Protein content of commercial decellularized pig small intestinal submucosa (rows 1–437 of 1313)

Small intestinal submucosa is a widely used commercial biomaterial. It is made by removing the mucosa and muscle layers from pig small intestine and decellularizing the remaining collagen-rich submucosa. Here the commercial product was analysed by label-free LC-MS/MS as a comparison for a vocal fold-derived matrix.

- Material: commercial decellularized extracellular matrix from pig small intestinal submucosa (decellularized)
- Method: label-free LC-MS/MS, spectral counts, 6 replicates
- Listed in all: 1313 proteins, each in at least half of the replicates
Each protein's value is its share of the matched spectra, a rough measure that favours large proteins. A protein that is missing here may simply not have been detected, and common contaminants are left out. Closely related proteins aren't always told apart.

| Gene or accession | Description | Amount (ppm) |
| --- | --- | --- |
| COL6A3 | Collagen alpha-3(VI) chain | 56000 |
| COL6A5 | Collagen alpha-5(VI) chain | 24000 |
| A0A8D1Y974 | Albumin | 24000 |
| A0A480W6C8 | Collagen alpha-2(VI) chain | 22000 |
| COL6A1 | Collagen alpha-1(VI) chain | 19000 |
| A0A480K1P6 | Filamin-A isoform 1 | 19000 |
| VIM | Vimentin | 17000 |
| A0A8D0WK04 | Myosin-11 | 16000 |
| OGN | Mimecan | 16000 |
| DES | Desmin | 15000 |
| ACTA1 | Actin, alpha skeletal muscle | 13000 |
| COL14A1 | Collagen alpha-1(XIV) chain | 13000 |
| LUM | Lumican | 9300 |
| A0A480HRF3 | Decorin | 8800 |
| LOC100515788 | Globin domain-containing protein | 8600 |
| TUBA1B | Tubulin alpha-1B chain | 8600 |
| A0A480X877 | Transforming growth factor-beta-induced protein ig-h3 | 8100 |
| P62802 | Histone H4 | 7200 |
| A0A480KC92 | Talin-1 | 7000 |
| ANXA2 | Annexin A2 | 6800 |
| ASPN | Asporin | 6600 |
| LMNA | Prelamin-A/C | 6200 |
| A0A480RHT1 | Complement C3 | 6000 |
| ANXA5 | Annexin | 6000 |
| TNXB | Tenascin XB | 5800 |
| HSPG2 | Basement membrane-specific heparan sulfate proteoglycan core protein | 5700 |
| TGM2 | Protein-glutamine gamma-glutamyltransferase 2 | 5600 |
| H2BC9 | Histone H2B | 5500 |
| VCL | Vinculin | 5200 |
| PRELP | Proline and arginine rich end leucine rich repeat protein | 5200 |
| COL1A1 | Collagen type I alpha 1 chain | 4800 |
| A0A480XDR9 | Biglycan | 4800 |
| A0A4X1W4H6 | Ig-like domain-containing protein | 4600 |
| TUBB4B | Tubulin beta 4B class IVb | 4400 |
| FBN1 | Fibrillin-1 | 4400 |
| IGHA | IgA heavy chian constant region | 4400 |
| A0A480VVV0 | Complement C4-A isoform 1 preproprotein | 4400 |
| A0A480MMV1 | Plectin | 4300 |
| H2AC21 | Histone H2A | 4300 |
| HSP90AA1 | Heat shock protein HSP 90-alpha | 4200 |
| YWHAZ | Tyrosine 3-monooxygenase/tryptophan 5-monooxygenase activation protein zeta | 4200 |
| IGHM | Ig mu chain C region | 4200 |
| COL12A1 | Collagen alpha-1(XII) chain | 4200 |
| HSPA8 | Heat shock protein family A (Hsp70) member 8 | 4200 |
| ACTB | Actin, cytoplasmic 1 | 4200 |
| A0A480MR98 | Periostin | 4100 |
| ANXA6 | Annexin | 3800 |
| A0A8D1M3L4 | Elongation factor 2 | 3700 |
| ATP5F1A | ATP synthase F(1) complex subunit alpha, mitochondrial | 3400 |
| PKM | Multifunctional fusion protein | 3400 |
| CRK | 14-3-3 protein epsilon | 3300 |
| A0A8D1XY74 | Alpha-actinin-4 isoform 1 | 3300 |
| FLNC | Filamin C | 3300 |
| HBA | Hemoglobin subunit alpha | 3200 |
| A2M | Alpha-2-macroglobulin | 3200 |
| PRPH | Peripherin | 3200 |
| CKB | Creatine kinase B-type | 3100 |
| HSP90B1 | Endoplasmin | 3000 |
| A0A8D1MZ28 | Inter-alpha-trypsin inhibitor heavy chain 4 | 3000 |
| COL1A2 | Collagen type I alpha 2 chain | 3000 |
| LAMB2 | Laminin subunit beta-2 | 3000 |
| A0A4X1UFV5 | Endoplasmic reticulum chaperone BIP | 3000 |
| A0A8D0WB45 | Keratin, type II cytoskeletal 8 | 2900 |
| A0A8D0Z0R5 | Fibrinogen alpha chain | 2900 |
| grp-58 | Protein disulfide-isomerase | 2900 |
| TPM2 | Tropomyosin 2 | 2800 |
| ACTN1 | F-actin cross-linking protein | 2800 |
| ATP5F1B | ATP synthase subunit beta | 2700 |
| HSPA1B | Heat shock 70 kDa protein 1B | 2700 |
| TAGLN | Transgelin | 2700 |
| PGM5 | Phosphoglucomutase 5 | 2700 |
| EHD2 | EH domain containing 2 | 2600 |
| A0A480HYV8 | Fibronectin | 2500 |
| A0A4X1UKQ2 | IF rod domain-containing protein | 2500 |
| A0A480P2S5 | Antithrombin-III | 2500 |
| GSN | Gelsolin | 2500 |
| LAMC1 | Laminin subunit gamma-1 | 2500 |
| SPTAN1 | Spectrin alpha chain, non-erythrocytic 1 | 2400 |
| FGG | Fibrinogen gamma chain | 2300 |
| pdi-p5 | Protein disulfide-isomerase A6 | 2300 |
| OLFML3 | Olfactomedin like 3 | 2300 |
| A0A8D0VI39 | Protein disulfide-isomerase | 2300 |
| MSN | Moesin | 2300 |
| A0A8D1IK38 | Transitional endoplasmic reticulum ATPase | 2200 |
| HRG | Histidine-rich glycoprotein | 2200 |
| A0A8D0RRW8 | Annexin | 2200 |
| A0A8D0Z5W5 | Fibrinogen beta chain | 2200 |
| IQGAP1 | Ras GTPase-activating-like protein IQGAP1 | 2200 |
| NCL | Nucleolin | 2200 |
| CAVIN1 | Caveolae associated protein 1 | 2100 |
| GAPDH | Glyceraldehyde-3-phosphate dehydrogenase | 2100 |
| DHX9 | ATP-dependent RNA helicase A | 2000 |
| RPL6 | Large ribosomal subunit protein eL6 | 2000 |
| TUBB | Tubulin beta chain | 1900 |
| PZP | PZP alpha-2-macroglobulin like | 1900 |
| MYL6 | Myosin light polypeptide 6 | 1800 |
| UBA1 | Ubiquitin-like modifier-activating enzyme 1 | 1800 |
| MYO1C | Unconventional myosin-Ic | 1800 |
| SERPINH1 | Serpin H1 | 1800 |
| H3C15 | Histone H3 | 1800 |
| TF | Serotransferrin | 1700 |
| PFN1 | Profilin | 1700 |
| APOA1 | Apolipoprotein A-I | 1700 |
| RSU1 | Ras suppressor protein 1 | 1700 |
| A0A8D0V9X6 | Macro domain-containing protein | 1700 |
| PPIB | Peptidyl-prolyl cis-trans isomerase | 1600 |
| A0A8D1YDW6 | Myosin light chain kinase, smooth muscle | 1600 |
| EMILIN1 | EMILIN-1 | 1600 |
| LOC396684 | Serpin domain-containing protein | 1600 |
| A0A4X1SIJ4 | Olfactomedin-like domain-containing protein | 1600 |
| A0A8D0U721 | Protein disulfide-isomerase | 1600 |
| CCT6A | T-complex protein 1 subunit zeta | 1600 |
| HNRNPK | Heterogeneous nuclear ribonucleoprotein K | 1600 |
| RPLP0 | Large ribosomal subunit protein uL10 | 1600 |
| A0A480R622 | phosphopyruvate hydratase | 1600 |
| ITGB1 | Integrin beta-1 | 1600 |
| YWHAB | Tyrosine 3-monooxygenase/tryptophan 5-monooxygenase activation protein beta | 1500 |
| ANXA4 | Annexin A4 | 1500 |
| A0A8D1I2U8 | Alpha-1,4 glucan phosphorylase | 1500 |
| A0A480WAI5 | Laminin subunit alpha-4 | 1500 |
| PPIA | Peptidyl-prolyl cis-trans isomerase A | 1500 |
| A0A480IFL7 | Keratin, type I cytoskeletal 19 | 1500 |
| A0A480QL86 | Myosin-9 | 1500 |
| IGHG | IgG heavy chain | 1500 |
| A0A480IR85 | Tubulin alpha chain | 1500 |
| A0A8D1B0Z8 | Complement factor B | 1500 |
| A0A8D1N9D4 | Alpha-1-B glycoprotein | 1500 |
| DPYSL2 | Dihydropyrimidinase-related protein 2 | 1500 |
| SERPIND1 | Serpin family D member 1 | 1400 |
| RPS3 | Small ribosomal subunit protein uS3 | 1400 |
| LDHB | L-lactate dehydrogenase B chain | 1400 |
| A0A480YBM4 | Amine oxidase | 1400 |
| LCP1 | Lymphocyte cytosolic protein 1 | 1400 |
| SPTBN1 | Spectrin beta chain | 1400 |
| HNRNPA2B1 | Heterogeneous nuclear ribonucleoproteins A2/B1 | 1400 |
| EEF1A2 | Eukaryotic translation elongation factor 1 alpha 2 | 1400 |
| KCTD12 | Potassium channel tetramerization domain containing 12 | 1400 |
| PPP2R1A | Serine/threonine-protein phosphatase 2A 65 kDa regulatory subunit A alpha isoform | 1400 |
| PGK1 | Phosphoglycerate kinase 1 | 1400 |
| A0A8D1XGK8 | RNA helicase | 1400 |
| ACO2 | Aconitate hydratase, mitochondrial | 1400 |
| AHNAK | AHNAK nucleoprotein | 1300 |
| A0A8D0N618 | Ig-like domain-containing protein | 1300 |
| CP | Ceruloplasmin | 1300 |
| DPT | Dermatopontin | 1300 |
| RPS7 | 40S ribosomal protein S7 | 1300 |
| CFL1 | Cofilin-1 | 1300 |
| RPS4X | 40S ribosomal protein S4 | 1300 |
| ANKRD16 | Rab GDP dissociation inhibitor | 1300 |
| PRDX1 | Peroxiredoxin-1 | 1300 |
| HSPB1 | Heat shock protein beta-1 | 1300 |
| A0A8D1K9Y2 | Major vault protein | 1200 |
| IDH2 | Isocitrate dehydrogenase [NADP], mitochondrial | 1200 |
| LOC100525692 | 60S ribosomal protein L7a | 1200 |
| ALDH9A1 | 4-trimethylaminobutyraldehyde dehydrogenase | 1200 |
| LGALS1 | Galectin-1 | 1200 |
| CALM1 | Calmodulin 3 | 1200 |
| A0A480MI09 | Fibromodulin | 1200 |
| NPEPPS | Aminopeptidase | 1200 |
| CDC42 | Cell division control protein 42 homolog | 1200 |
| DYNC1H1 | Cytoplasmic dynein 1 heavy chain 1 | 1200 |
| EZR | Ezrin | 1200 |
| A0A8D0TYJ4 | Lactoperoxidase | 1200 |
| CALR | Calreticulin | 1200 |
| A0A480MW24 | Collagen alpha-3(VI) chain isoform 4 | 1200 |
| A0A481CYG3 | Tropomyosin alpha-4 chain | 1200 |
| TKT | Transketolase | 1200 |
| RPL7 | Large ribosomal subunit protein uL30 | 1100 |
| MYL9 | Myosin regulatory light polypeptide 9 | 1100 |
| KPNB1 | Importin subunit beta-1 | 1100 |
| MDH2 | Malate dehydrogenase, mitochondrial | 1100 |
| RPS2 | Small ribosomal subunit protein uS5 | 1100 |
| AKR1A1 | Aldo-keto reductase family 1 member A1 | 1100 |
| STOM | Stomatin | 1100 |
| A0A8D1WJH1 | Laminin subunit beta-1 | 1100 |
| A0A8D1BL87 | Actin related protein 3 | 1100 |
| LOC106504547 | Serpin domain-containing protein | 1100 |
| NID2 | Nidogen-2 | 1100 |
| A0A4X1TJJ2 | tryptase | 1100 |
| A0A8D0N765 | Tropomyosin alpha-1 chain | 1100 |
| LDHA | L-lactate dehydrogenase A chain | 1100 |
| CCT2 | T-complex protein 1 subunit beta | 1100 |
| RPS9 | Small ribosomal subunit protein uS4 | 1100 |
| A0A8D1WJW4 | Large ribosomal subunit protein uL4 | 1100 |
| FERMT2 | FERM domain containing kindlin 2 | 1100 |
| ALDOA | Fructose-bisphosphate aldolase | 1100 |
| ILF2 | Interleukin enhancer-binding factor 2 | 1100 |
| TNC | Tenascin | 1000 |
| TCP1 | T-complex protein 1 subunit alpha | 1000 |
| COL18A1 | Collagen alpha-1(XVIII) chain | 1000 |
| A0A480SQD8 | Inter-alpha-trypsin inhibitor heavy chain H1 | 1000 |
| ACTC1 | Actin alpha cardiac muscle 1 | 1000 |
| RPS16 | Small ribosomal subunit protein uS9 | 1000 |
| PTBP1 | Polypyrimidine tract-binding protein 1 | 1000 |
| Capn2 | Calpain-2 catalytic subunit | 1000 |
| CALD1 | Caldesmon 1 | 1000 |
| A0A8D0HX53 | Small ribosomal subunit protein uS15 | 990 |
| ACTN2 | Actinin alpha 2 | 990 |
| A0A4X1TNJ3 | Parvin alpha | 990 |
| GC | Vitamin D-binding protein | 980 |
| ACO1 | Cytoplasmic aconitate hydratase | 980 |
| VPS35 | Vacuolar protein sorting-associated protein 35 | 980 |
| RPS8 | 40S ribosomal protein S8 | 980 |
| ACLY | ATP-citrate synthase | 970 |
| ACTR1A | Alpha-centractin | 970 |
| H2AC15 | Histone H2A | 970 |
| NID1 | Nidogen-1 | 970 |
| CKM | Creatine kinase M-type | 960 |
| A0A8D1AV54 | Septin | 960 |
| DDX39B | Spliceosome RNA helicase DDX39B | 950 |
| SERPINF1 | Serpin family F member 1 | 940 |
| EIF5A | Eukaryotic translation initiation factor 5A | 940 |
| Q29057 | Glutathione S-transferase | 940 |
| CNN1 | Calponin-1 | 940 |
| A0A4X1SF95 | Alpha-1,4 glucan phosphorylase | 930 |
| HNRNPA1 | Heteroous nuclear ribonucleoprotein A1 | 930 |
| UBC | Polyubiquitin-C | 930 |
| LMNB2 | Lamin-B2 | 930 |
| RPL3 | Large ribosomal subunit protein uL3 | 920 |
| CAVIN2 | Caveolae associated protein 2 | 910 |
| ARPC2 | Arp2/3 complex 34 kDa subunit | 910 |
| A0A8D2AG97 | Triosephosphate isomerase | 910 |
| EEF1A1 | Eukaryotic translation elongation factor 1 alpha 1 | 900 |
| HADHA | Trifunctional enzyme subunit alpha, mitochondrial | 900 |
| CLTC | Clathrin heavy chain | 890 |
| CAND1 | Cullin associated and neddylation dissociated 1 | 890 |
| TUBB2B | Tubulin, beta 2B class IIb | 890 |
| SEPTIN7 | Septin | 890 |
| RPSA | Small ribosomal subunit protein uS2 | 890 |
| COPG1 | Coatomer subunit gamma | 890 |
| HNRNPU | Heteroous nuclear ribonucleoprotein U | 880 |
| A0A8D0WM34 | 6-phosphogluconate dehydrogenase, decarboxylating | 880 |
| AP2B1 | AP complex subunit beta | 870 |
| YWHAQ | Tyrosine 3-monooxygenase/tryptophan 5-monooxygenase activation protein theta | 870 |
| CLU | Clusterin | 870 |
| THY1 | Thy-1 membrane glycoprotein | 870 |
| HSP90AB1 | Heat shock protein 90 alpha family class B member 1 | 860 |
| A0A8D1BTB6 | Keratin, type I cytoskeletal 20 | 860 |
| RPL18 | Large ribosomal subunit protein eL18 | 860 |
| SERPINB1 | Leukocyte elastase inhibitor | 860 |
| RPS3A | Small ribosomal subunit protein eS1 | 860 |
| SERPING1 | Serpin family G member 1 | 840 |
| LOC106504545 | Serpin domain-containing protein | 840 |
| TNS1 | Tensin 1 | 840 |
| VDAC2 | Non-selective voltage-gated ion channel VDAC2 | 840 |
| GSTP1 | Glutathione S-transferase P | 840 |
| LOC396685 | Serpin A3-8 | 830 |
| RAP1B | small monomeric GTPase | 830 |
| WDR1 | WD repeat-containing protein 1 | 830 |
| CCT4 | T-complex protein 1 subunit delta | 820 |
| LOC110255185 | C-type lectin domain-containing protein | 810 |
| RPL9 | Large ribosomal subunit protein uL6 | 810 |
| PLE-B9 | Carboxylic ester hydrolase | 810 |
| ITIH2 | Inter-alpha-trypsin inhibitor heavy chain H2 | 810 |
| ALDH2 | Aldehyde dehydrogenase, mitochondrial | 800 |
| HKDC1 | Hexokinase-2 | 800 |
| A0A8D0NQ88 | Sorbin and SH3 domain-containing protein 2 | 790 |
| GPI | Glucose-6-phosphate isomerase | 790 |
| A0A8D0MQE5 | Collagen alpha-5(VI) chain | 780 |
| A0A8W4FMG3 | Ig-like domain-containing protein | 780 |
| MYBBP1A | MYB binding protein 1a | 780 |
| GANAB | Neutral alpha-glucosidase AB | 770 |
| SND1 | Staphylococcal nuclease domain-containing protein | 770 |
| ENO3 | Beta-enolase | 770 |
| PTGIS | Prostacyclin synthase | 760 |
| A0A8D1J5Z9 | Extended synaptotagmin-1 | 760 |
| PLS1 | Plastin 1 | 760 |
| A0A480UGN8 | Cytoskeleton-associated protein 4 | 760 |
| GPX3 | glutathione peroxidase | 750 |
| A0A480QWI4 | Histone H1.4 | 740 |
| A0A4X1T2W7 | Complement component C7 | 740 |
| LOC100523492 | Guanylate binding protein 1, interferon-inducible | 740 |
| TPM4 | Tropomyosin alpha-4 chain | 740 |
| A0A8D1KM43 | small monomeric GTPase | 730 |
| YWHAH | Tyrosine 3-monooxygenase/tryptophan 5-monooxygenase activation protein eta | 730 |
| A0A8D1GNS4 | 60 kDa heat shock protein, mitochondrial | 720 |
| CAV1 | Caveolin-1 | 720 |
| A0A480RME8 | Collagen alpha-1(XV) chain | 720 |
| Q6VPV1 | Complement component C5 | 720 |
| ALDH1A1 | Aldehyde dehydrogenase 1A1 | 710 |
| SSB | Kelch like family member 23 | 710 |
| A0A480TAZ7 | Adenylyl cyclase-associated protein 1 isoform X1 | 710 |
| G6PD | Glucose-6-phosphate 1-dehydrogenase | 700 |
| HNRNPF | Heteroous nuclear ribonucleoprotein F | 700 |
| AGR2 | Anterior gradient 2, protein disulphide isomerase family member | 700 |
| OLA1 | Obg-like ATPase 1 | 700 |
| AP2A1 | AP-2 complex subunit alpha | 700 |
| RCN1 | Reticulocalbin-1 | 690 |
| COPA | Coatomer subunit alpha | 690 |
| DDX17 | RNA helicase | 680 |
| A0A4X1VI28 | Amine oxidase | 680 |
| RPS18 | Small ribosomal subunit protein uS13 | 680 |
| RPS10 | Small ribosomal subunit protein eS10 | 680 |
| A0A480SLY1 | Tropomyosin alpha-3 chain isoform Tpm3.3cy | 670 |
| PHB1 | Prohibitin | 670 |
| SYNCRIP | Synaptotagmin binding cytoplasmic RNA interacting protein | 660 |
| PRDX2 | Peroxiredoxin-2 | 660 |
| SFPQ | Splicing factor proline and glutamine rich | 660 |
| A0A8D0K3N9 | Large ribosomal subunit protein uL18 | 660 |
| SPR | Sepiapterin reductase | 660 |
| VTN | Vitronectin | 650 |
| HNRNPR | Heteroous nuclear ribonucleoprotein R | 640 |
| APMAP | Adipocyte plasma membrane-associated protein | 630 |
| LMNB1 | Lamin-B1 | 630 |
| CCT7 | T-complex protein 1 subunit eta | 630 |
| RPL23A | Large ribosomal subunit protein uL23 | 620 |
| RPN2 | Dolichyl-diphosphooligosaccharide--protein glycosyltransferase subunit 2 | 620 |
| CAPN1 | Calpain-1 catalytic subunit | 610 |
| RPL10A | Large ribosomal subunit protein uL1 | 610 |
| H2BC20 | Histone H2B | 610 |
| PURA | Purine rich element binding protein A | 600 |
| VDAC1 | Non-selective voltage-gated ion channel VDAC1 | 600 |
| CS | Citrate synthase, mitochondrial | 600 |
| A0A480TKM7 | Villin-1 | 600 |
| PEPD | Xaa-Pro dipeptidase | 600 |
| FLNB | Filamin B | 590 |
| NT5E | 5'-nucleotidase | 590 |
| ATP5F1C | ATP synthase subunit gamma | 590 |
| A0A481AWR3 | Sorbin and SH3 domain-containing protein 1 isoform X1 | 590 |
| A0A480F0U2 | RNA helicase | 590 |
| HARS1 | Histidine--tRNA ligase, cytoplasmic | 590 |
| EEF1G | Elongation factor 1-gamma | 590 |
| IPO5 | Importin 5 | 580 |
| A0A480XZU6 | Annexin | 580 |
| F6PXR6 | Four and a half LIM domains protein 1 | 580 |
| SET | SET nuclear proto-onco | 570 |
| NME2 | Nucleoside diphosphate kinase B | 570 |
| IGHG6-2 | IgG heavy chian constant region | 570 |
| LOC100739611 | Proteoglycan 3 | 570 |
| GNAI2 | Guanine nucleotide-binding protein G(i) subunit alpha-2 | 570 |
| ALDOC | Fructose-bisphosphate aldolase | 570 |
| ARF1 | ADP ribosylation factor 1 | 560 |
| A0A8D2C2N1 | Myosin heavy chain 13 | 560 |
| ARPC4 | Actin-related protein 2/3 complex subunit 4 | 560 |
| A0A8D0XYC4 | Large ribosomal subunit protein uL13 | 560 |
| A0A8D1V0Q2 | Galectin | 550 |
| UGDH | UDP-glucose 6-dehydrogenase | 550 |
| APCS | Serum amyloid P-component | 550 |
| HP1BP3 | Heterochromatin protein 1-binding protein 3 | 550 |
| RPS11 | Small ribosomal subunit protein uS17 | 540 |
| RACK1 | Small ribosomal subunit protein RACK1 | 540 |
| HSPB6 | Heat shock protein beta-6 | 540 |
| CNDP2 | Cytosolic non-specific dipeptidase | 540 |
| CAPZA2 | F-actin-capping protein subunit alpha-2 | 540 |
| FARSB | Phenylalanine--tRNA ligase beta subunit | 530 |
| MFAP4 | Microfibril-associated glycoprotein 4 | 520 |
| CORO1C | Coronin | 520 |
| ALDOB | Fructose-bisphosphate aldolase | 520 |
| SARS1 | Serine--tRNA ligase, cytoplasmic | 510 |
| FBP1 | Fructose-1,6-bisphosphatase 1 | 510 |
| A0A8D1FMI4 | 40S ribosomal protein S25 | 510 |
| A0A8D0NX06 | RuvB-like helicase | 510 |
| TMEM43 | Transmembrane protein 43 | 510 |
| GOT2 | Aspartate aminotransferase, mitochondrial | 510 |
| HNRNPC | Heteroous nuclear ribonucleoprotein C | 510 |
| GLUD1 | Glutamate dehydrogenase 1, mitochondrial | 500 |
| HPX | Hemopexin | 500 |
| S100A10 | Protein S100-A10 | 500 |
| A0A8D1Y6W5 | Dolichyl-diphosphooligosaccharide--protein glycosyltransferase 48 kDa subunit | 500 |
| A0A480ITG5 | Lysosome membrane protein 2 | 500 |
| A0A8D0TDA2 | Catechol O-methyltransferase | 490 |
| A0A8D1EPS0 | Alpha-2-HS-glycoprotein | 490 |
| INA | Internexin neuronal intermediate filament protein alpha | 490 |
| A0A480TLF3 | Complement factor H isoform a | 490 |
| CPB2 | Carboxypeptidase B2 | 490 |
| HADHB | Trifunctional enzyme subunit beta, mitochondrial | 490 |
| CYB5R3 | NADH-cytochrome b5 reductase 3 | 490 |
| SERPINA1 | Alpha-1-antitrypsin | 480 |
| LAP3 | Cytosol aminopeptidase | 480 |
| RPN1 | Dolichyl-diphosphooligosaccharide--protein glycosyltransferase subunit 1 | 480 |
| A0A480SL93 | Phosphoglucomutase-1 | 480 |
| ANP32A | Acidic leucine-rich nuclear phosphoprotein 32 family member | 480 |
| PA2G4 | Proliferation-associated protein 2G4 | 480 |
| A0A8D2BMB6 | Tubulin beta chain | 480 |
| A0A4X1U2N8 | Coronin | 480 |
| A0A480WDC3 | T-complex protein 1 subunit gamma | 480 |
| RPL13 | 60S ribosomal protein L13 | 480 |
| A0A8D1WH64 | Podocan | 470 |
| AP1B1 | Adaptor related protein complex 1 subunit beta 1 | 470 |
| SYNPO2 | Synaptopodin-2 | 470 |
| STAT1 | Signal transducer and activator of transcription 1 | 470 |
| CSRP1 | Cysteine and glycine-rich protein 1 | 470 |
| A0A8D0XV67 | Isocitrate dehydrogenase | 460 |
| H1-0 | Histone H1.0 | 460 |
| ARHGDIA | Rho GDP-dissociation inhibitor 1 | 460 |
| CCT8 | T-complex protein 1 subunit theta | 450 |
| PRDX6 | Peroxiredoxin-6 | 450 |
| VWF | von Willebrand factor | 450 |
| CRYAB | Alpha-crystallin B chain | 450 |
| A0A8D0IZH2 | Nucleophosmin | 440 |
| SRSF1 | Serine/arginine-rich splicing factor 1 | 440 |
| HSPA9 | Stress-70 protein, mitochondrial | 440 |
| RPL27 | Large ribosomal subunit protein eL27 | 440 |
| RAB7A | Ras-related protein Rab-7a | 440 |
| RPS17 | Small ribosomal subunit protein eS17 | 440 |
| LTA4H | Leukotriene A(4) hydrolase | 440 |
| PSMA2 | Proteasome subunit alpha type-2 | 440 |
| A0A8D1SI14 | von Willebrand factor A domain-containing protein 1 | 440 |
| DCTN2 | Dynactin subunit 2 | 440 |
| GIMAP4 | GTPase, IMAP family member 4 | 440 |
| C9 | Complement component C9 | 440 |
| GNAQ | Guanine nucleotide-binding protein G(q) subunit alpha | 430 |
| A0A480VE79 | Large ribosomal subunit protein uL2 | 430 |
| ANXA7 | Annexin | 430 |
| A0A8D1URN6 | Acidic leucine-rich nuclear phosphoprotein 32 family member | 420 |
| A0A8D1SF70 | Actin-related protein 2 | 420 |
| GFAP | Glial fibrillary acidic protein | 420 |
| LGALS4 | Galectin-4 | 420 |
| FABP1 | Fatty acid-binding protein, liver | 420 |
| PRDX3 | Thioredoxin-dependent peroxide reductase, mitochondrial | 420 |
| TUFM | Elongation factor Tu | 420 |
| MYL12A | Myosin light chain 12A | 420 |
| EHD1 | EH domain-containing protein 1 | 420 |
| RPL35 | Large ribosomal subunit protein uL29 | 420 |
| EPB41L2 | Protein 4.1 | 420 |
| HNRNPA3 | Heterogeneous nuclear ribonucleoprotein A3 | 420 |
| RPS6 | 40S ribosomal protein S6 | 420 |
| A0A8D0P0F8 | Olfactomedin-like domain-containing protein | 420 |
| DDX1 | ATP-dependent RNA helicase | 410 |
| HADH | Hydroxyacyl-coenzyme A dehydrogenase, mitochondrial | 410 |
| HYOU1_tv1 | Hypoxia up-regulated protein 1 | 410 |
| CMPK1 | UMP-CMP kinase | 410 |
| SLMAP | Sarcolemmal membrane-associated protein | 410 |
| A0A8D0QDF3 | Smoothelin | 410 |
| FARSA | Phenylalanine--tRNA ligase alpha subunit | 410 |
| GALK1 | Galactokinase | 410 |
| A0A8D1ATP2 | Plasminogen | 410 |
| A0A480M8Z4 | Glutathione S-transferase | 410 |
| A0A480TM87 | Arginine--tRNA ligase, cytoplasmic | 400 |
| A0A480N9U1 | Desmin | 400 |
| A0A480F2X2 | Actin-related protein 2/3 complex subunit 3 | 400 |
| PRDX5 | Peroxiredoxin-5 | 400 |
| CLEC3B | C-type lectin domain family 3 member B | 400 |
| HNRNPD | Heterogeneous nuclear ribonucleoprotein D0 | 400 |
| CAPZA1 | F-actin-capping protein subunit alpha-1 | 400 |
| EIF6 | Eukaryotic translation initiation factor 6 | 400 |
| MDH1 | Malate dehydrogenase, cytoplasmic | 400 |

Collagen VI chains, including alpha-5, dominate the top of the list, alongside small leucine-rich proteoglycans such as mimecan, lumican, decorin, asporin and biglycan, and TGFBI, fibrillin-1 and periostin. Smooth muscle proteins such as myosin-11, desmin, filamin A and talin-1 are abundant, as are histones, which points to residual smooth muscle and nuclear material. Complement C3 and C4 and albumin are also present.